Title: atpA (ATP synthase subunit alpha), Bacillus subtilis [P37808]

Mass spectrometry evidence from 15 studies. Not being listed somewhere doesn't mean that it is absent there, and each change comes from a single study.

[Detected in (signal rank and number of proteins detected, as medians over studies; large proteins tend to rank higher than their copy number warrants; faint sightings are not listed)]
• pellicle biofilm; #53 of 2500 (1 study)
• cultured cells; #53 of 1600 (9 studies, middle half 40 to 75)
• spores and germinating cells; #74 of 1500 (1 study)
• spores; #76 of 1500 (2 studies, 51 to 100)

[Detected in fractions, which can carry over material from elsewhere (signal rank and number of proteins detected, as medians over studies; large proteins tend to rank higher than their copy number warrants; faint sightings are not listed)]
• cultured cells, cytosol; #62 of 930 (2 studies, 58 to 66)
• cultured cells, soluble fraction; #100 of 1700 (1 study)

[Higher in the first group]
• ymcA deletion vs wild type, before heat shock [Bacillus subtilis cultures grown in LB medium at 37 °C]: 1.7x (n=3)

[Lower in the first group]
• 3% ethanol (60 min) vs untreated [Bacillus subtilis PY79 wild-type cells]: 1.5x (n=3)
• 3% ethanol (60 min) vs untreated, in stressosome deletion strain [Bacillus subtilis PY79 cells with clean deletion of rsbRA-rsbS and all other stressosome components]: 1.7x (n=3)
• 3% ethanol (60 min) vs untreated, in rsbRA/rsbS stop-codon strain [Bacillus subtilis PY79 cells with stop codons in rsbRA and rsbS and deletion of other stressosome components]: 1.5x (n=3)
• 60 min at 54 °C vs before heat shock, ymcA deletion [Bacillus subtilis cultures grown in LB medium at 37 °C]: 1.6x (n=3)